**Spectrin beta chain, non-erythrocytic 1 (Sptbn1), Mus musculus (entries 1 to 235 of 707)**

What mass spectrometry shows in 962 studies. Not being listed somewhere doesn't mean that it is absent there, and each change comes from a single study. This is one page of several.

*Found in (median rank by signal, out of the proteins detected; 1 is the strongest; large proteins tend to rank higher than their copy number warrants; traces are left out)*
  prefrontal cortex — #4 of 5600 (4 studies, 2 to 8)
  liver endothelial cells — #7 of 4100 (1 study)
  ventral tegmental area — #7 of 3200 (1 study)
  liver sinusoidal endothelial cells — #11 of 6500 (1 study)
  colon epithelium (Mus musculus with Citrobacter rodentium) — #11 of 6300 (1 study)
  forebrain — #11 of 4700 (2 studies, 2 to 20)
  medial prefrontal cortex — #8 of 2400 (1 study)
  thalamus — #12 of 5200 (2 studies, 4 to 21)
  cerebral microvessels — #9 of 2300 (1 study)
  glomerular endothelial cells — #12 of 4000 (1 study)
  glomeruli — #21 of 9700 (1 study)
  mixed forebrain culture — #13 of 3300 (1 study)
  skin fibroblasts — #17 of 5400 (1 study)
  lung endothelial cells — #7 of 900 (1 study)
  alveolar type 2 cells — #15 of 3700 (1 study)
  mesangial cells — #15 of 3500 (1 study)
  cortico-hippocampal neurons — #17 of 3800 (1 study)
  hippocampal slice culture — #12 of 1800 (1 study)
  heart endothelial cells — #9 of 820 (1 study)
  cerebral cortex — #22 of 4400 (16 studies, middle half 11 to 140)
  lens fiber cells — #16 of 2300 (1 study)
  B16 cells — #27 of 5600 (1 study)
  B16-F10 cells — #32 of 7400 (1 study)
  embryo head — #33 of 7400 (1 study)
  cortex — #20 of 2500 (5 studies, 1 to 940)
  brain — #28 of 4400 (46 studies, middle half 8 to 170)
  skeletal muscle endothelial cells — #12 of 810 (1 study)
  pericytes — #30 of 5000 (1 study)
  cortical astrocytes — #28 of 3900 (2 studies, 15 to 40)
  diaphragm — #35 of 6100 (1 study)
  hepatocellular carcinoma tumor — #16 of 1100 (1 study)
  KP-1 cells — #30 of 3600 (1 study)
  hippocampus — #33 of 4100 (49 studies, middle half 11 to 150)
  caudate putamen — #20 of 1500 (1 study)
  NSC-34 cells — #42 of 6300 (1 study)
  cardiac endothelial cells — #25 of 2100 (1 study)
  ventral mesencephalon — #21 of 1500 (1 study)
  naive CD4+ T cells — #32 of 3500 (4 studies, 16 to 130)
  spinal cord neural stem cells — #41 of 5400 (1 study)
  striatum — #39 of 4700 (11 studies, middle half 20 to 110)
  nucleus accumbens — #24 of 1700 (4 studies, 10 to 250)
  MH22a cells — #48 of 6300 (1 study)
  motor cortex — #28 of 2100 (1 study)
  podocytes — #46 of 5500 (2 studies, 19 to 73)
  medial forebrain bundle — #24 of 1500 (1 study)
  spinal cord stem cell cultures — #44 of 4900 (1 study)
  lung fibroblasts — #54 of 7100 (1 study)
  Hoxb8-FL cells — #34 of 2600 (1 study)
  activated CD4+ T cells — #46 of 4600 (2 studies, 40 to 51)
  proximal colon — #55 of 5900 (1 study)
  suprachiasmatic nucleus — #28 of 1500 (1 study)
  olfactory bulb — #44 of 3600 (3 studies, 33 to 60)
  brain endothelial cells — #41 of 3100 (7 studies, 6 to 230)
  submandibular gland — #46 of 3900 (1 study)
  peritoneal mast cells — #51 of 4700 (1 study)
  B cells — #58 of 6000 (3 studies, 49 to 67)
  distal colon — #60 of 6000 (1 study)
  KPK cells — #47 of 3700 (1 study)
  lung tumor — #55 of 5000 (2 studies, 19 to 91)
  muscle satellite cells — #41 of 2700 (1 study)
  cultured hippocampal neurons — #53 of 4400 (1 study)
  blood basophils — #51 of 3700 (1 study)
  TtT/GF cells — #38 of 2000 (1 study)
  peritoneal exudate cells — #62 of 4700 (1 study)
  cortical thymic epithelial cells — #49 of 2900 (1 study)
  colon epithelial cells — #64 of 4700 (5 studies, 14 to 110)
  ML-1 cells — #78 of 7000 (1 study)
  frontal cortex — #63 of 4200 (3 studies, 21 to 150)
  sublingual gland — #61 of 3900 (1 study)
  spleen B cells — #76 of 5900 (2 studies, 72 to 80)
  dorsal root ganglion macrophages — #44 of 1900 (1 study)
  dentate gyrus — #66 of 3800 (2 studies, 56 to 75)
  kidney tubules — #84 of 6100 (2 studies, 79 to 89)
  pulmonary artery smooth muscle cells — #53 of 2200 (1 study)
  bone marrow pro/pre-B cells — #77 of 4200 (1 study)
  cortical neurons (Mus musculus with West Nile virus) — #84 of 4800 (1 study)
  gastric epithelial cells — #81 of 4400 (1 study)
  Purkinje cells — #63 of 2600 (1 study)
  lymph node T cells — #100 of 7000 (1 study)
  lung — #92 of 5000 (21 studies, middle half 19 to 180)
  lung neutrophils — #84 of 4000 (2 studies, 44 to 120)
  cecum — #87 of 4200 (1 study)
  retina — #74 of 3000 (16 studies, middle half 47 to 290)
  kidney (Mus musculus with Mouse kidney parvovirus) — #63 of 2100 (1 study)
  cortical neurons — #100 of 4900 (9 studies, middle half 49 to 310)
  dendritic cells — #34 of 560 (1 study)
  AML cells — #110 of 5600 (1 study)
  fibroblasts — #120 of 6400 (2 studies, 26 to 210)
  trachea — #52 of 1300 (1 study)
  CD4+ T cells — #120 of 6100 (9 studies, middle half 75 to 460)
  blood progenitor cells — #140 of 8300 (1 study)
  colon crypt stem cells — #62 of 1600 (1 study)
  spleen T cells — #90 of 3300 (1 study)
  circle of Willis — #99 of 4000 (1 study)
  kidney cortex — #67 of 1800 (1 study)
  ileum — #64 of 1600 (3 studies, 56 to 270)
  midbrain — #120 of 5100 (1 study)
  colon absorptive progenitor cells — #66 of 1600 (1 study)
  kidney glomerulus — #160 of 8800 (1 study)
  back skin — #100 of 3600 (1 study)
  NCU10K cells — #100 of 3600 (1 study)
  colon — #100 of 3400 (11 studies, middle half 95 to 430)
  naive CD8+ T cells — #120 of 4700 (2 studies, 89 to 150)
  cortical cultures (Mus musculus with Human alphaherpesvirus 1) — #110 of 4100 (1 study)
  bone marrow neutrophils — #110 of 3700 (4 studies, 74 to 380)
  intestinal organoids — #120 of 4600 (3 studies, 86 to 580)
  intestinal dendritic cells — #43 of 580 (1 study)
  hepatoma cells — #170 of 8600 (1 study)
  Th2 cells — #150 of 7200 (2 studies, 140 to 170)
  kidney medullary cells — #120 of 4200 (1 study)
  T cells — #130 of 5100 (4 studies, 64 to 480)
  corpus callosum — #140 of 5100 (2 studies, 30 to 240)
  glomerulus — #120 of 4200 (5 studies, 18 to 310)
  Ba/F3 cells — #140 of 4900 (3 studies, 100 to 200)
  colon enterocytes — #76 of 1500 (1 study)
  forepaw — #120 of 3500 (1 study)
  NIH-3T3 cells — #130 of 4600 (8 studies, middle half 100 to 530)
  activated splenocytes — #140 of 5000 (1 study)
  neural retina — #160 of 6200 (2 studies, 45 to 270)
  spinal cord — #120 of 3300 (6 studies, 31 to 200)
  colon (Mus musculus with Citrobacter rodentium) — #140 of 4700 (1 study)
  lacrimal gland — #79 of 1500 (1 study)
  iKras PDAC cells — #150 of 5100 (1 study)
  flexor digitorum brevis muscle — #90 of 1700 (1 study)
  sciatic nerve — #160 of 5500 (6 studies, 13 to 260)
  epididymal white adipose tissue — #160 of 4800 (5 studies, 3 to 420)
  dorsal root ganglion — #210 of 7900 (3 studies, 11 to 220)
  back skin dermis — #100 of 1900 (1 study)
  CLU177 cells — #150 of 4100 (1 study)
  subcutaneous adipose tissue — #190 of 6200 (2 studies, 140 to 240)
  astrocytes — #200 of 6800 (2 studies, 160 to 250)
  LM3 cells — #190 of 5800 (1 study)
  cerebellum — #150 of 3600 (11 studies, middle half 70 to 200)
  colonic mucus — #99 of 1500 (1 study)
  bEnd.3 cells — #190 of 5300 (2 studies, 24 to 350)
  E0771 cells — #200 of 6000 (1 study)
  cortical GFP-negative cells — #170 of 3900 (2 studies, 66 to 260)
  gastruloids — #190 of 5000 (1 study)
  primary neurons — #190 of 5000 (2 studies, 54 to 330)
  right atrium — #200 of 5500 (2 studies, 96 to 310)
  large intestine — #240 of 7300 (1 study)
  somites — #240 of 7500 (1 study)
  anterior presomitic mesoderm — #240 of 7500 (1 study)
  hypothalamus — #170 of 3900 (9 studies, middle half 29 to 230)
  lineage-negative bone marrow cells — #180 of 4000 (1 study)
  tendon — #150 of 3000 (2 studies, 140 to 170)
  induced regulatory T cells — #170 of 3800 (1 study)
  spermatogonia — #220 of 5900 (2 studies, 98 to 340)
  lung tumor-derived cells — #120 of 1800 (1 study)
  tail tendon — #140 of 2300 (1 study)
  LLC cells — #210 of 5500 (1 study)
  abscess interface (Mus musculus with Staphylococcus aureus) — #140 of 2200 (1 study)
  visceral adipose tissue — #230 of 6300 (2 studies, 150 to 310)
  hippocampal neurons — #250 of 7300 (2 studies, 96 to 400)
  spermatocytes — #250 of 7000 (1 study)
  posterior presomitic mesoderm — #260 of 7400 (1 study)
  left atrium — #220 of 5300 (2 studies, 130 to 310)
  ear dermis — #140 of 2000 (1 study)
  gonadal adipose tissue — #250 of 6400 (1 study)
  hippocampal CA pyramidal cell layer — #190 of 3800 (1 study)
  kidney abscess (Mus musculus with Staphylococcus aureus) — #140 of 2100 (1 study)
  Y1 cells — #180 of 3400 (1 study)
  MPC3 cells — #160 of 2500 (1 study)
  type II pneumocytes — #130 of 1600 (1 study)
  heart — #180 of 3400 (36 studies, middle half 87 to 430)
  cochlea — #120 of 1300 (1 study)
  activated B cells — #280 of 7800 (2 studies, 200 to 370)
  cardiac outflow tract — #260 of 6200 (1 study)
  brainstem — #190 of 3300 (1 study)
  intestine — #260 of 6000 (4 studies, 33 to 650)
  bone marrow monocytes — #210 of 4100 (1 study)
  ovary — #280 of 6900 (2 studies, 71 to 500)
  middle cerebral artery — #120 of 1100 (1 study)
  head — #270 of 5800 (1 study)
  kidney — #260 of 5100 (27 studies, middle half 45 to 380)
  colon secretory progenitor cells — #120 of 1100 (1 study)
  dentate gyrus granule cell layer — #220 of 3700 (1 study)
  small intestine — #260 of 5200 (3 studies, 160 to 590)
  mIMCD-3 cells — #260 of 5100 (2 studies, 120 to 410)
  blood myeloid cells — #290 of 6000 (1 study)
  left ventricle — #260 of 4700 (6 studies, 61 to 490)
  heart infarct border zone — #200 of 2900 (1 study)
  cecal submucosal edema — #170 of 2100 (1 study)
  intestinal crypts — #240 of 3800 (2 studies, 200 to 270)
  reprogrammed hepatocytes — #240 of 3800 (1 study)
  right ventricle — #270 of 4800 (4 studies, 150 to 380)
  embryonic heart ventricle — #89 of 500 (1 study)
  neocortex — #290 of 5100 (1 study)
  thoracic aorta — #270 of 4400 (2 studies, 140 to 410)
  splenic CD4+ T cells — #170 of 1700 (1 study)
  gonadal white adipocytes — #370 of 7600 (1 study)
  Th17 cells — #290 of 4600 (2 studies, 68 to 510)
  cortical cultures — #220 of 2700 (2 studies, 63 to 380)
  cytotoxic T cells — #350 of 6600 (5 studies, 300 to 430)
  heart left ventricle — #220 of 2500 (8 studies, middle half 130 to 450)
  nucleus pulposus — #280 of 4300 (1 study)
  cardiomyocytes — #190 of 1800 (3 studies, 59 to 290)
  intestinal epithelial cells — #380 of 7300 (1 study)
  preosteoclasts — #340 of 5600 (1 study)
  T-cell blasts — #300 of 4100 (1 study)
  pancreatic cancer cells — #410 of 7100 (1 study)
  jejunum — #330 of 4500 (4 studies, 51 to 480)
  pancreatic cancer organoids — #350 of 5100 (1 study)
  calvarial osteoblasts — #340 of 4800 (1 study)
  colon tuft cells — #140 of 830 (1 study)
  bone marrow inflammatory monocytes — #410 of 6700 (1 study)
  small intestine epithelium — #320 of 4200 (2 studies, 310 to 340)
  synovial fluid — #220 of 2000 (1 study)
  adipose tissue — #400 of 6500 (1 study)
  brown adipose tissue — #340 of 4300 (11 studies, middle half 130 to 460)
  aorta — #270 of 2800 (6 studies, 140 to 480)
  subcutaneous white adipose tissue — #410 of 6100 (3 studies, 220 to 430)
  superior mesenteric artery — #260 of 2400 (1 study)
  embryonic fibroblasts — #360 of 4800 (26 studies, middle half 73 to 600)
  testis — #390 of 5500 (8 studies, middle half 250 to 670)
  aortic arch — #240 of 1900 (2 studies, 22 to 460)
  embryonic stem cells — #380 of 5000 (25 studies, middle half 200 to 880)
  seminal vesicle — #130 of 560 (1 study)
  lung adenocarcinoma cells — #410 of 5500 (1 study)
  small mesenteric artery — #180 of 1100 (1 study)
  muscle — #260 of 2200 (2 studies, 130 to 400)
  paw skin — #480 of 6900 (2 studies, 430 to 520)
  intestinal smooth muscle — #180 of 960 (1 study)
  primary myoblasts — #410 of 5000 (2 studies, 160 to 650)
  femur — #460 of 6200 (1 study)
  peritoneal macrophages — #480 of 6800 (1 study)
  muscle stem cells — #450 of 5900 (2 studies, 260 to 640)
  Pfa1 cells — #380 of 4100 (1 study)
  forearm bone — #480 of 6400 (1 study)
  muscle-tendon junction — #360 of 3400 (1 study)
  tenocytes — #490 of 6200 (1 study)
  MEF cells — #440 of 5100 (1 study)
  intestinal crypt (Paneth cell-enriched) — #200 of 1000 (1 study)
  EpH4 cells — #280 of 1800 (1 study)
  MIN6 cells — #500 of 5600 (2 studies, 300 to 700)